EGM_16213, LRP chaperone MESD in Macaca fascicularis [I7GK02]

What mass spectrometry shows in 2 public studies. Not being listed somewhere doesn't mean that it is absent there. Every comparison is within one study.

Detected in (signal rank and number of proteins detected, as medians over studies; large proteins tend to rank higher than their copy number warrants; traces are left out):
liver  #2600 of 4300 (1 study)
spinal cord  #3000 of 5200 (1 study)
cerebral cortex  #3200 of 5300 (1 study)